## Protein content of Arabidopsis thaliana plants from Col-0 wild type and APP2 aminopeptidase lines (rows 1–428 of 4286)

Proteins were measured in Arabidopsis thaliana plants of the Col-0 wild type and of several lines affecting APP2 (AMPP2), a chloroplast aminopeptidase. The study places APP2 in a chloroplast pathway that matures the Rubisco large subunit (RbcL). In that pathway, aminopeptidases trim its N-terminus and an acetyltransferase then acetylates the exposed proline. This page pools all lines to show what the plant material contains overall.

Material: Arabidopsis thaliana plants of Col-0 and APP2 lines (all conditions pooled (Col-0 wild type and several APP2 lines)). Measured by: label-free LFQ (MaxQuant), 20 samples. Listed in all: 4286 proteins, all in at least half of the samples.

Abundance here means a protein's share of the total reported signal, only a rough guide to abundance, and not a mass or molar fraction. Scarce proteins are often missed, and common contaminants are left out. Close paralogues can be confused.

1. rbcL Ribulose bisphosphate carboxylase large chain [6.6%]
2. RBCS-1A Ribulose bisphosphate carboxylase small subunit 1A, chloroplastic [3.4%]
3. AT2G34420.1 PHOTOSYSTEM II LIGHT HARVESTING COMPLEX GENE 1.5, photosystem II light harvesting complex gene B1B2 [2.5%]
4. AT5G66570.1_neo1 [2.4%]
5. RBCS-2B Ribulose bisphosphate carboxylase small subunit 2B, chloroplastic [2%]
6. RBCS-1B Ribulose bisphosphate carboxylase small subunit 1B, chloroplastic [2%]
7. RCA Ribulose bisphosphate carboxylase/oxygenase activase, chloroplastic [1.4%]
8. GAPA1 Glyceraldehyde-3-phosphate dehydrogenase GAPA1, chloroplastic [1.4%]
9. AT4G38970.1_neo1 [1.4%]
10. atpA ATP synthase subunit alpha, chloroplastic [0.99%]
11. atpB ATP synthase subunit beta, chloroplastic [0.97%]
12. PSAE1 Photosystem I reaction center subunit IV A, chloroplastic [0.93%]
13. psbH Photosystem II reaction center protein H [0.89%]
14. PSBR Photosystem II 10 kDa polypeptide, chloroplastic [0.87%]
15. LHCB5 Chlorophyll a-b binding protein CP26, chloroplastic [0.81%]
16. AT1G31330.1_neo1 [0.78%]
17. psbC Photosystem II CP43 reaction center protein [0.78%]
18. LHCB2.2 Chlorophyll a-b binding protein 2.2, chloroplastic [0.77%]
19. At1g07930 GTP binding Elongation factor Tu family protein [0.75%]
20. AT1G61520.3_neo1 [0.74%]
21. BCA1 Beta carbonic anhydrase 1, chloroplastic [0.72%]
22. AT4G02770.1_neo1 [0.72%]
23. AT1G06680.1_neo1 [0.71%]
24. GAPC1 Glyceraldehyde-3-phosphate dehydrogenase GAPC1, cytosolic [0.63%]
25. LHCA2 Photosystem I chlorophyll a/b-binding protein 2, chloroplastic [0.6%]
26. PSAN Photosystem I reaction center subunit N, chloroplastic [0.6%]
27. PGK1 Phosphoglycerate kinase 1, chloroplastic [0.58%]
28. psbD Photosystem II D2 protein [0.58%]
29. AT5G35630.3_neo1 [0.55%]
30. AT1G15820.1 light harvesting complex photosystem II subunit 6 [0.54%]
31. PSBQ1 Oxygen-evolving enhancer protein 3-1, chloroplastic [0.52%]
32. CYP20-3 Peptidyl-prolyl cis-trans isomerase CYP20-3, chloroplastic [0.52%]
33. LHCA4 Chlorophyll a-b binding protein 4, chloroplastic [0.52%]
34. PSAL Photosystem I reaction center subunit XI, chloroplastic [0.45%]
35. AT3G08940.2_neo1 [0.42%]
36. AT5G54270.1_neo1 [0.42%]
37. AT2G34430.1 light-harvesting chlorophyll-protein complex II subunit B1, LIGHT-HARVESTING CHLOROPHYLL-PROTEIN COMPLEX II SUBUNIT B1 [0.41%]
38. TGG1 Myrosinase 1 [0.4%]
39. CPN20 20 kDa chaperonin, chloroplastic [0.38%]
40. AT3G60750.2_neo1 [0.37%]
41. atp1arabC [0.36%]
42. AT1G20340.1_neo1 [0.36%]
43. PSBO2 Oxygen-evolving enhancer protein 1-2, chloroplastic [0.36%]
44. petA Cytochrome f [0.35%]
45. MDH1 Malate dehydrogenase 1, cytoplasmic [0.35%]
46. AT4G32260 PIGMENT DEFECTIVE 334 [0.34%]
47. psbE Cytochrome b559 subunit alpha [0.34%]
48. GER3 Germin-like protein subfamily 3 member 3 [0.34%]
49. AT1G30380.1_neo1 [0.33%]
50. CAT2 Catalase-2 [0.33%]
51. HSP70-1 Heat shock 70 kDa protein 1 [0.32%]
52. BCA2 Beta carbonic anhydrase 2, chloroplastic [0.31%]
53. ESM1 GDSL esterase/lipase ESM1 [0.31%]
54. CURT1B Protein CURVATURE THYLAKOID 1B, chloroplastic [0.3%]
55. MS1 5-methyltetrahydropteroyltriglutamate--homocysteine methyltransferase 1 [0.3%]
56. psbB Photosystem II CP47 reaction center protein [0.3%]
57. atpF ATP synthase subunit b, chloroplastic [0.29%]
58. psaA Photosystem I P700 chlorophyll a apoprotein A1 [0.29%]
59. GAPA2 Glyceraldehyde-3-phosphate dehydrogenase GAPA2, chloroplastic [0.28%]
60. GAPB Glyceraldehyde-3-phosphate dehydrogenase GAPB, chloroplastic [0.27%]
61. At1g32060 Phosphoribulokinase, chloroplastic [0.26%]
62. PSAG Photosystem I reaction center subunit V, chloroplastic [0.26%]
63. At1g78830 EP1-like glycoprotein 2 [0.25%]
64. petC Cytochrome b6-f complex iron-sulfur subunit, chloroplastic [0.24%]
65. AT1G03130.1_neo1 [0.23%]
66. atpE ATP synthase epsilon chain, chloroplastic [0.23%]
67. RPL15A/RPL15B Large ribosomal subunit protein eL15z [0.23%]
68. psbA Photosystem II protein D1 [0.22%]
69. GRF4 14-3-3-like protein GF14 phi [0.22%]
70. AT2G06520.1_neo1 [0.22%]
71. CP29B RNA-binding protein CP29B, chloroplastic [0.22%]
72. GDCST Aminomethyltransferase, mitochondrial [0.21%]
73. PSBS Photosystem II 22 kDa protein, chloroplastic [0.21%]
74. APX1 L-ascorbate peroxidase 1, cytosolic [0.21%]
75. GDH3 Glycine cleavage system H protein 3, mitochondrial [0.2%]
76. At3g55800 Sedoheptulose-1,7-bisphosphatase, chloroplastic [0.19%]
77. ATPC1 ATP synthase gamma chain 1, chloroplastic [0.19%]
78. AT4G05180.2_neo1 [0.19%]
79. CFBP1 Fructose-1,6-bisphosphatase 1, chloroplastic [0.19%]
80. CSP41B Chloroplast stem-loop binding protein of 41 kDa b, chloroplastic [0.18%]
81. HPR Glycerate dehydrogenase HPR, peroxisomal [0.18%]
82. At2g07698 ATP synthase subunit alpha, mitochondrial [0.18%]
83. CSP41A Chloroplast stem-loop binding protein of 41 kDa a, chloroplastic [0.17%]
84. PSAE2 Photosystem I reaction center subunit IV B, chloroplastic [0.17%]
85. AT3G63160.1 outer envelope protein 7.2, outer envelope protein 6 [0.17%]
86. AT2G21330.1_neo1 [0.17%]
87. ENO2 Bifunctional enolase 2/transcriptional activator [0.17%]
88. CPN60B1 Chaperonin 60 subunit beta 1, chloroplastic [0.16%]
89. At5g22880 Histone H2B.10 [0.16%]
90. ATPD ATP synthase subunit delta, chloroplastic [0.16%]
91. CURT1A Protein CURVATURE THYLAKOID 1A, chloroplastic [0.16%]
92. RPS14B Small ribosomal subunit protein uS11y [0.16%]
93. CAT3 Catalase-3 [0.16%]
94. GLO1 Glycolate oxidase 1 [0.16%]
95. AT5G66190.1_neo1 [0.16%]
96. GGAT1 Glutamate--glyoxylate aminotransferase 1 [0.16%]
97. RPS28A Small ribosomal subunit protein eS28z/eS28y [0.16%]
98. ACT2/ACT8 Actin-2 [0.16%]
99. petB Cytochrome b6 [0.15%]
100. LHCB4.1 Chlorophyll a-b binding protein CP29.1, chloroplastic [0.15%]
101. AT4G37930.1_neo1 [0.15%]
102. GLDP1 Glycine dehydrogenase (decarboxylating) 1, mitochondrial [0.15%]
103. RBG7 Glycine-rich RNA-binding protein 7 [0.15%]
104. AT3G54890.4_neo1 [0.14%]
105. LTP1 Non-specific lipid-transfer protein 1 [0.14%]
106. RPL19A Large ribosomal subunit protein eL19x [0.14%]
107. RPL1 Large ribosomal subunit protein uL1c [0.14%]
108. HSP70-6 Heat shock 70 kDa protein 6, chloroplastic [0.14%]
109. At1g07660 Histone H4 [0.14%]
110. psaB Photosystem I P700 chlorophyll a apoprotein A2 [0.14%]
111. ACT7 Actin-7 [0.14%]
112. LOX2 Lipoxygenase 2, chloroplastic [0.14%]
113. RPL12C/RPL12A Large ribosomal subunit protein bL12cx [0.14%]
114. BAS1 2-Cys peroxiredoxin BAS1, chloroplastic [0.14%]
115. LTP5 Non-specific lipid-transfer protein 5 [0.13%, found in 19 of 20]
116. NUA Nuclear-pore anchor [0.13%]
117. PRXQ Peroxiredoxin Q, chloroplastic [0.13%]
118. At1g09310 SVB-like [0.13%]
119. PMDH2 Malate dehydrogenase 2, peroxisomal [0.13%]
120. LHCB1.3 Chlorophyll a-b binding protein 1, chloroplastic [0.13%]
121. RPI3 Probable ribose-5-phosphate isomerase 3, chloroplastic [0.13%]
122. PSB27-1 Photosystem II repair protein PSB27-H1, chloroplastic [0.13%]
123. FBA8 Fructose-bisphosphate aldolase 8, cytosolic [0.13%]
124. CP29A 29 kDa ribonucleoprotein, chloroplastic [0.12%]
125. LOS1 Elongation factor 2 [0.12%]
126. PSRP2 Small ribosomal subunit protein cS22 [0.12%]
127. TGG2 Myrosinase 2 [0.12%]
128. RPS3AB Small ribosomal subunit protein eS1y [0.12%]
129. At2g37660 Uncharacterized protein At2g37660, chloroplastic [0.12%]
130. TIP1-2 Aquaporin TIP1-2 [0.12%]
131. TUFA Elongation factor Tu, chloroplastic [0.12%]
132. FTSH2 ATP-dependent zinc metalloprotease FTSH 2, chloroplastic [0.12%]
133. RPL18C Large ribosomal subunit protein eL18x [0.12%]
134. RPS13B Small ribosomal subunit protein uS15y [0.12%]
135. ELF5A-2 Eukaryotic translation initiation factor 5A-2 [0.12%]
136. At3g15360 Thioredoxin M4, chloroplastic [0.11%]
137. RPL4A Large ribosomal subunit protein uL4z [0.11%]
138. CYP19-1 Peptidyl-prolyl cis-trans isomerase CYP19-1 [0.11%]
139. CP12-1 Calvin cycle protein CP12-1, chloroplastic [0.11%]
140. H2B/At3g46030 Histone H2B.6 [0.11%, found in 15 of 20]
141. CTIMC Triosephosphate isomerase, cytosolic [0.11%]
142. AT3G56910.1_neo1 [0.11%]
143. CPN60A1 Chaperonin 60 subunit alpha 1, chloroplastic [0.11%]
144. RPS4B/RPS4A Small ribosomal subunit protein eS4y [0.11%]
145. rpl22 Large ribosomal subunit protein uL22c [0.11%]
146. At1g54780 UPF0603 protein At1g54780, chloroplastic [0.11%]
147. SAHH1 Adenosylhomocysteinase 1 [0.11%]
148. OASA1 Cysteine synthase 1 [0.11%]
149. At5g08690/At5g08670/At5g08680 ATP synthase subunit beta-2, mitochondrial [0.11%]
150. RPL17B Large ribosomal subunit protein uL22y [0.11%]
151. AAC1 ADP,ATP carrier protein 1, mitochondrial [0.1%]
152. RPSaA Small ribosomal subunit protein uS2z [0.1%]
153. TUBA6 Tubulin alpha-6 chain [0.1%]
154. At1g08880/At1g54690 Probable histone H2AXa [0.1%]
155. NDK1 Nucleoside diphosphate kinase 1 [0.1%]
156. RPS17B Small ribosomal subunit protein eS17y [0.098%]
157. LFNR2 Ferredoxin--NADP reductase, leaf isozyme 2, chloroplastic [0.098%]
158. petD Cytochrome b6-f complex subunit 4 [0.097%]
159. CLPC1 Chaperone protein ClpC1, chloroplastic [0.097%]
160. RPL18 Large ribosomal subunit protein uL18c [0.097%]
161. PER34 Peroxidase 34 [0.097%]
162. At2g10940 At2g10940/F15K19.1 [0.095%]
163. RPP1A Large ribosomal subunit protein P1w [0.095%]
164. CHLI1 Magnesium-chelatase subunit ChlI-1, chloroplastic [0.094%]
165. PTAC16 Protein PLASTID TRANSCRIPTIONALLY ACTIVE 16, chloroplastic [0.093%]
166. COR15B Protein COLD-REGULATED 15B, chloroplastic [0.091%]
167. VHA-c2/VHA-c4 V-type proton ATPase subunit c2 [0.09%]
168. RPL10AA Large ribosomal subunit protein uL1z [0.089%]
169. PRXIIE Peroxiredoxin-2E, chloroplastic [0.089%]
170. TIM Triosephosphate isomerase, chloroplastic [0.088%]
171. At5g19510 Elongation factor 1-beta 2 [0.087%]
172. RPL11 Large ribosomal subunit protein uL11c [0.086%]
173. TL29 Thylakoid lumenal 29 kDa protein, chloroplastic [0.086%]
174. OASB Cysteine synthase, chloroplastic/chromoplastic [0.086%]
175. TPT Triose phosphate/phosphate translocator TPT, chloroplastic [0.085%]
176. RPS5B Small ribosomal subunit protein uS7y [0.085%]
177. RPL12B Large ribosomal subunit protein uL11y [0.085%]
178. METK4 S-adenosylmethionine synthase 4 [0.084%]
179. AT1G50250.1_neo1 [0.084%]
180. GSTF2 Glutathione S-transferase F2 [0.084%]
181. AT5G36790.3_neo1 [0.083%]
182. RPL13B Large ribosomal subunit protein eL13z [0.083%]
183. RPL9 Large ribosomal subunit protein bL9c [0.083%]
184. RPL27 Large ribosomal subunit protein bL27c [0.082%]
185. RPS6B Small ribosomal subunit protein eS6y [0.082%]
186. RPS3AA Small ribosomal subunit protein eS1z [0.082%]
187. RPL28A Large ribosomal subunit protein eL28z [0.082%]
188. GLU1 Ferredoxin-dependent glutamate synthase 1, chloroplastic/mitochondrial [0.081%]
189. TIP1-1 Aquaporin TIP1-1 [0.08%]
190. RPS5A Small ribosomal subunit protein uS7z [0.08%]
191. RPL23AB/RPL23AA Large ribosomal subunit protein uL23y [0.08%]
192. RD21A Cysteine proteinase RD21A [0.08%]
193. TGG3 Putative myrosinase 3 [0.08%]
194. PAP6 Plastid-lipid-associated protein 6, chloroplastic [0.08%]
195. RPL10 Large ribosomal subunit protein uL10c [0.078%]
196. At4g02530 Thylakoid lumenal 16.5 kDa protein, chloroplastic [0.077%]
197. GSTU19 Glutathione S-transferase U19 [0.077%]
198. CP33 RNA-binding protein CP33, chloroplastic [0.077%]
199. RPS21B Small ribosomal subunit protein eS21z [0.076%]
200. At1g21500 (thale cress) hypothetical protein [0.076%]
201. GSTF9 Glutathione S-transferase F9 [0.075%]
202. RD22 BURP domain protein RD22 [0.075%]
203. ARF1 ADP-ribosylation factor 1 [0.074%]
204. TCTP1 Translationally-controlled tumor protein 1 [0.074%]
205. PIP1-2 Aquaporin PIP1-2 [0.074%]
206. At2g25970 K Homology domain-containing protein [0.074%]
207. RBG8 Glycine-rich RNA-binding protein 8 [0.074%]
208. NDPK3/NDK4 Nucleoside diphosphate kinase III, chloroplastic/mitochondrial [0.073%]
209. HCF136 Photosystem II stability/assembly factor HCF136, chloroplastic [0.073%]
210. TL17 Thylakoid lumenal 17.4 kDa protein, chloroplastic [0.073%]
211. NIT1 Nitrilase 1 [0.073%]
212. RPL10C Large ribosomal subunit protein uL16x [0.073%]
213. TRX3 Thioredoxin H3 [0.072%]
214. RPL21A Large ribosomal subunit protein eL21z/eL21y [0.072%]
215. At3g13860 Chaperonin CPN60-like 2, mitochondrial [0.071%]
216. RAN1/RAN3/RAN2 GTP-binding nuclear protein Ran-1 [0.071%]
217. RPS19A Small ribosomal subunit protein eS19z [0.071%]
218. AGT1 Serine--glyoxylate aminotransferase [0.071%]
219. CPX1 Coproporphyrinogen-III oxidase 1, chloroplastic [0.07%]
220. rps8 Small ribosomal subunit protein uS8c [0.07%]
221. LEC Lectin-like protein LEC [0.07%]
222. At4g23670 Bet v I/Major latex protein domain-containing protein [0.069%]
223. RPS18A Small ribosomal subunit protein uS13z/uS13y/uS13x [0.069%]
224. PSBT Photosystem II 5 kDa protein, chloroplastic [0.069%]
225. RPS9B Small ribosomal subunit protein uS4z [0.069%]
226. rpl16 Large ribosomal subunit protein uL16c [0.068%]
227. AT5G19780.1 tubulin alpha-5 [0.068%]
228. psbF Cytochrome b559 subunit beta [0.068%, found in 19 of 20]
229. At1g56190 Phosphoglycerate kinase 2, chloroplastic [0.067%]
230. RPS1 Small ribosomal subunit protein bS1c [0.067%]
231. CAS Calcium sensing receptor, chloroplastic [0.067%]
232. ACR11 ACT domain-containing protein ACR11 [0.067%]
233. At3g47070 Uncharacterized protein At3g47070 [0.066%]
234. RPL4 Large ribosomal subunit protein uL4c [0.066%]
235. AT1G53240.1_neo1 [0.066%]
236. GLO2 Glycolate oxidase 2 [0.065%]
237. PCAP1 Plasma membrane-associated cation-binding protein 1 [0.065%]
238. At1g57720 Probable elongation factor 1-gamma 2 [0.065%]
239. PETs Polyprotein of EF-Ts, chloroplastic [0.064%]
240. TIC62 Protein TIC 62, chloroplastic [0.063%]
241. RPS7B Small ribosomal subunit protein eS7y [0.063%]
242. RPS9 Small ribosomal subunit protein uS9c [0.063%]
243. VHA-A V-type proton ATPase catalytic subunit A [0.063%]
244. TUBB7 Tubulin beta-7 chain [0.063%]
245. RGGC RGG repeats nuclear RNA binding protein C [0.063%]
246. MTHFR1 Methylenetetrahydrofolate reductase (NADH) 1 [0.062%]
247. PSAH1 Photosystem I reaction center subunit VI-1, chloroplastic [0.062%]
248. RPP1C Large ribosomal subunit protein P1y [0.062%]
249. RPL27AB Large ribosomal subunit protein uL15y [0.061%]
250. RPL5 Large ribosomal subunit protein uL5c [0.061%]
251. GSTF8 Glutathione S-transferase F8, chloroplastic [0.061%]
252. GRF1 14-3-3-like protein GF14 chi [0.061%]
253. OEP161 Outer envelope pore protein 16-1, chloroplastic [0.061%]
254. ENODL2 Early nodulin-like protein 2 [0.061%]
255. EIF4A1 Eukaryotic initiation factor 4A-1 [0.061%]
256. RPL27B Large ribosomal subunit protein eL27y [0.06%]
257. AT4G28660.2_neo1 [0.06%]
258. AED3 Aspartyl protease AED3 [0.06%]
259. RPL35AD/RPL35AC Large ribosomal subunit protein eL33x [0.059%]
260. RPL6C/RPL6B Large ribosomal subunit protein eL6x [0.059%]
261. FLA8 Fasciclin-like arabinogalactan protein 8 [0.059%]
262. RPS20A Small ribosomal subunit protein uS10z/uS10x [0.058%]
263. CYP38 Peptidyl-prolyl cis-trans isomerase CYP38, chloroplastic [0.058%]
264. RPE Ribulose-5-phosphate-3-epimerase, chloroplastic [0.058%]
265. RPL7AA Large ribosomal subunit protein eL8z [0.058%]
266. PIP2-1 Aquaporin PIP2-1 [0.057%]
267. MDAR1 Monodehydroascorbate reductase 1, peroxisomal [0.057%]
268. RPS8A Small ribosomal subunit protein eS8z [0.057%]
269. AT1G35680.1_neo1 [0.057%]
270. RPL3A Large ribosomal subunit protein uL3c [0.057%]
271. RPL8A Large ribosomal subunit protein uL2z [0.056%]
272. At3g58610 Ketol-acid reductoisomerase, chloroplastic [0.056%]
273. ADH2 Alcohol dehydrogenase class-3 [0.055%]
274. AT4G27440.2_neo1 [0.055%]
275. MS2 5-methyltetrahydropteroyltriglutamate--homocysteine methyltransferase 2 [0.055%]
276. NIT3 Nitrilase 3 [0.055%]
277. RPL14B Large ribosomal subunit protein eL14y [0.055%]
278. CORI3 Cystine lyase CORI3 [0.055%]
279. CP31A 31 kDa ribonucleoprotein, chloroplastic [0.054%]
280. rps18 Small ribosomal subunit protein bS18c [0.054%]
281. TRXM2 Thioredoxin M2, chloroplastic [0.054%]
282. At3g61870 Plant/protein [0.053%]
283. CP12-2 Calvin cycle protein CP12-2, chloroplastic [0.053%]
284. STR4 Rhodanese-like domain-containing protein 4, chloroplastic [0.053%]
285. At5g06290 2-Cys peroxiredoxin BAS1-like, chloroplastic [0.053%]
286. GSA2 Glutamate-1-semialdehyde 2,1-aminomutase 2, chloroplastic [0.053%]
287. RPS3B Small ribosomal subunit protein uS3y [0.053%]
288. At1g30230 Elongation factor 1-delta 1 [0.053%]
289. AT1G15140.1_neo1 FERREDOXIN-NADP(+) OXIDOREDUCTASE -LIKE [0.052%]
290. RPS10C Small ribosomal subunit protein eS10x [0.052%]
291. At5g47190 Large ribosomal subunit protein bL19cy [0.052%]
292. GAPC2 Glyceraldehyde-3-phosphate dehydrogenase GAPC2, cytosolic [0.052%]
293. RPP2A Large ribosomal subunit protein P2z [0.052%]
294. THF1 Protein THYLAKOID FORMATION 1, chloroplastic [0.051%]
295. RPS15A Small ribosomal subunit protein uS19u [0.051%]
296. RPL29 Large ribosomal subunit protein uL29c [0.051%]
297. METK3 S-adenosylmethionine synthase 3 [0.051%]
298. At4g31490 Coatomer subunit beta-2 [0.051%, found in 16 of 20]
299. GSTF7 Glutathione S-transferase F7 [0.05%]
300. PPA6 Soluble inorganic pyrophosphatase 6, chloroplastic [0.05%]
301. HSP90-2 Heat shock protein 90-2 [0.05%]
302. HSP70-7 Heat shock 70 kDa protein 7, chloroplastic [0.05%]
303. PME3 Pectinesterase/pectinesterase inhibitor 3 [0.05%]
304. AVP1 Pyrophosphate-energized vacuolar membrane proton pump 1 [0.05%]
305. CSD2 Superoxide dismutase [Cu-Zn] 2, chloroplastic [0.05%]
306. PGK3 Phosphoglycerate kinase 3, cytosolic [0.05%]
307. RPL13 Large ribosomal subunit protein uL13c [0.049%]
308. ACP4 Acyl carrier protein 4, chloroplastic [0.049%]
309. MPH1 Protein MAINTENANCE OF PSII UNDER HIGH LIGHT 1 [0.049%]
310. RPL7AB Large ribosomal subunit protein eL8y [0.049%]
311. AT3G25920.1_neo1 [0.049%]
312. VTE3 2-methyl-6-phytyl-1,4-hydroquinone methyltransferase, chloroplastic [0.049%]
313. RPL6A Large ribosomal subunit protein eL6z [0.049%]
314. CYP18-4 Peptidyl-prolyl cis-trans isomerase CYP18-4 [0.048%]
315. MPPalpha1 Probable mitochondrial-processing peptidase subunit alpha-1, mitochondrial [0.048%]
316. RPP0B/RPP0A Large ribosomal subunit protein uL10y [0.048%]
317. HEMC Porphobilinogen deaminase, chloroplastic [0.048%]
318. TUBB4 Tubulin beta-4 chain [0.048%]
319. RPL6 Large ribosomal subunit protein uL6c [0.048%]
320. RPS27AA/RPS27AB Ubiquitin-ribosomal protein eS31z fusion protein [0.048%]
321. PURA Adenylosuccinate synthetase, chloroplastic [0.047%]
322. BIP2 Heat shock 70 kDa protein BIP2 [0.047%]
323. SAHH2 Adenosylhomocysteinase 2 [0.047%]
324. AT2G20260.1_neo1 [0.047%]
325. AT5G42650.1_neo1 [0.047%]
326. RPS11A Small ribosomal subunit protein uS17z [0.047%]
327. LLP Lectin-like protein [0.047%]
328. RPL24B/RPL24A Large ribosomal subunit protein eL24y [0.047%]
329. RPS10 Small ribosomal subunit protein uS10c [0.047%]
330. RPL9B Large ribosomal subunit protein uL6z/uL6y [0.046%]
331. At1g49750 At1g49750 [0.046%]
332. VHA-B1 V-type proton ATPase subunit B1 [0.046%]
333. rps5 Small ribosomal subunit protein uS5c [0.046%]
334. RPL34B Large ribosomal subunit protein eL34y [0.046%]
335. rpl14 Large ribosomal subunit protein uL14c [0.046%]
336. RPL26A Large ribosomal subunit protein uL24z [0.046%]
337. RRF Ribosome-recycling factor, chloroplastic [0.045%]
338. At1g14810 Semialdehyde dehydrogenase family protein [0.045%]
339. GSTU20 Glutathione S-transferase U20 [0.045%]
340. CPEFG Elongation factor G, chloroplastic [0.045%]
341. RPL31 Large ribosomal subunit protein bL31c [0.045%]
342. AT5G17170.1 enhancer of sos3-1 [0.045%]
343. SHM4 Serine hydroxymethyltransferase 4 [0.045%]
344. RPS6A Small ribosomal subunit protein eS6z [0.045%]
345. RIDA Reactive Intermediate Deaminase A, chloroplastic [0.045%]
346. AT1G71500 PhotoSystem B protein 33, Light-harvesting-like 8 [0.044%]
347. AT5G44020.1_neo1 [0.044%]
348. NQR NADPH:quinone oxidoreductase [0.044%]
349. At5g02240 Uncharacterized protein At5g02240 [0.044%]
350. ARP1 Large ribosomal subunit protein uL3z [0.044%]
351. RPS28C Small ribosomal subunit protein eS28x [0.044%]
352. CHLP Geranylgeranyl diphosphate reductase, chloroplastic [0.044%]
353. GRF10 14-3-3-like protein GF14 epsilon [0.043%]
354. rps11 Small ribosomal subunit protein uS11c [0.043%]
355. GRF6 14-3-3-like protein G-BOX factor 14 lambda [0.043%]
356. RPS26C Small ribosomal subunit protein eS26x [0.043%]
357. RPS25E Small ribosomal subunit protein eS25w [0.043%]
358. RPS2C Small ribosomal subunit protein uS5x [0.043%]
359. RPL7B Large ribosomal subunit protein uL30y [0.042%]
360. AT5G08050.1_neo1 [0.042%]
361. rps19 Small ribosomal subunit protein uS19c [0.042%]
362. AOR NADPH-dependent alkenal/one oxidoreductase, chloroplastic [0.042%]
363. RPS26B Small ribosomal subunit protein eS26z [0.042%]
364. AT3G53990.1 Universal stress protein [0.042%]
365. GSA1 Glutamate-1-semialdehyde 2,1-aminomutase 1, chloroplastic [0.042%]
366. GRF9 14-3-3-like protein GF14 mu [0.041%]
367. At1g03680 Thioredoxin M1, chloroplastic [0.041%]
368. CRD1 Magnesium-protoporphyrin IX monomethyl ester [oxidative] cyclase, chloroplastic [0.041%]
369. FSD1 Superoxide dismutase [Fe] 1, chloroplastic [0.041%]
370. RPS17 Small ribosomal subunit protein uS17c [0.04%]
371. MET1 Protein MET1, chloroplastic [0.04%]
372. FBA5 Fructose-bisphosphate aldolase 5, cytosolic [0.04%]
373. At3g02730 Thioredoxin F1, chloroplastic [0.039%]
374. At1g29670 GDSL esterase/lipase At1g29670 [0.039%]
375. DTC Mitochondrial dicarboxylate/tricarboxylate transporter DTC [0.039%]
376. At3g47520 Malate dehydrogenase, chloroplastic [0.039%]
377. PPL1 PsbP-like protein 1, chloroplastic [0.039%]
378. VDAC1 Mitochondrial outer membrane protein porin 1 [0.039%]
379. CPN10-2 10 kDa chaperonin 2, chloroplastic [0.039%]
380. RPS7C Small ribosomal subunit protein eS7x [0.039%]
381. HHL1 Protein HHL1, chloroplastic [0.039%]
382. At5g11420 BIIDXI-like protein At5g11420 [0.039%]
383. AT5G04590.1_neo1 [0.038%]
384. GSTF10 Glutathione S-transferase F10 [0.038%]
385. psaC Photosystem I iron-sulfur center [0.038%]
386. At1g09640 Probable elongation factor 1-gamma 1 [0.038%]
387. GLYR1 Glyoxylate/succinic semialdehyde reductase 1 [0.038%]
388. NDPK2 Nucleoside diphosphate kinase II, chloroplastic [0.038%]
389. HEMB1 Delta-aminolevulinic acid dehydratase 1, chloroplastic [0.038%]
390. FTSH5 ATP-dependent zinc metalloprotease FTSH 5, chloroplastic [0.038%]
391. CICDH Cytosolic isocitrate dehydrogenase [NADP] [0.038%]
392. At5g28840 GDP-mannose 3,5-epimerase [0.038%]
393. CYP18-3 Peptidyl-prolyl cis-trans isomerase CYP18-3 [0.037%]
394. rps7-A Small ribosomal subunit protein uS7cz/uS7cy [0.037%]
395. HTR4/At1g75600 Histone H3.3 [0.037%]
396. RPL36C Large ribosomal subunit protein eL36x [0.037%]
397. AT5G62700.1 tubulin beta chain 3 [0.037%]
398. At5g19250 Uncharacterized GPI-anchored protein At5g19250 [0.037%]
399. PRF2 Profilin-2 [0.037%]
400. ASP5 Aspartate aminotransferase, chloroplastic [0.037%]
401. AT1G74730.1_neo1 [0.037%]
402. RPS23B/RPS23A Small ribosomal subunit protein uS12y [0.036%]
403. GAMMACA2 Gamma carbonic anhydrase 2, mitochondrial [0.036%]
404. ANN1 Annexin D1 [0.036%]
405. MPT3 Mitochondrial phosphate carrier protein 3, mitochondrial [0.036%]
406. At5g58330 Malate dehydrogenase [NADP], chloroplastic [0.036%]
407. CBBY CBBY-like protein [0.036%]
408. PGD2 6-phosphogluconate dehydrogenase, decarboxylating 2 [0.035%]
409. HEME2 Uroporphyrinogen decarboxylase 2, chloroplastic [0.035%]
410. ndhO NAD(P)H-quinone oxidoreductase subunit O, chloroplastic [0.035%]
411. YCF54 Protein YCF54, chloroplastic [0.035%]
412. RPL11B/RPL11A Large ribosomal subunit protein uL5y/uL5x/uL5w [0.035%]
413. AOC2 Allene oxide cyclase 2, chloroplastic [0.035%]
414. PDX13 Pyridoxal 5'-phosphate synthase subunit PDX1.3 [0.035%]
415. CLPP5 ATP-dependent Clp protease proteolytic subunit 5, chloroplastic [0.035%]
416. RPS24B Small ribosomal subunit protein eS24y [0.035%]
417. PLAT1 PLAT domain-containing protein 1 [0.035%]
418. ACO1 Aconitate hydratase 1 [0.035%]
419. AKR2A Ankyrin repeat domain-containing protein 2A [0.034%]
420. RPL5A Large ribosomal subunit protein uL18z [0.034%]
421. rps4 Small ribosomal subunit protein uS4c [0.034%]
422. AIG2B Protein AIG2 B [0.034%]
423. STR9 Rhodanese-like domain-containing protein 9, chloroplastic [0.034%]
424. NIR1 Ferredoxin--nitrite reductase, chloroplastic [0.034%]
425. PATL1 Patellin-1 [0.034%]
426. PRF1 Profilin-1 [0.034%]
427. GSTL3 Glutathione S-transferase L3 [0.034%]
428. LTA2 Dihydrolipoyllysine-residue acetyltransferase component 4 of pyruvate dehydrogenase complex, chloroplastic [0.033%]

The most abundant proteins are the Rubisco large and small subunits, Rubisco activase, chloroplast glyceraldehyde-3-phosphate dehydrogenase and phosphoglycerate kinase, and many photosystem and light-harvesting subunits, which is typical of green photosynthetic tissue. Myrosinase TGG1, a defence enzyme of the mustard family, also ranks high. Entries labelled with a locus code and the suffix _neo1 are alternative N-terminally processed forms of known proteins; for example, AT5G66570 encodes the oxygen-evolving enhancer protein PsbO1.